Os04g0570800 (Methyltransferase), Oryza sativa [A0A0P0WE15]

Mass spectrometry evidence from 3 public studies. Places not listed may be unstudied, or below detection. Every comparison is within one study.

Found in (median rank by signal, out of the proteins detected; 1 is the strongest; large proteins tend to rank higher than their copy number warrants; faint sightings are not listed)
shoot | #1700 of 4300 (1 study)
shoot (Oryza sativa with Rhizoctonia solani) | #1800 of 4300 (1 study)
seed | #2400 of 6000 (1 study)
leaf | #4000 of 7700 (2 studies, 2700 to 5300)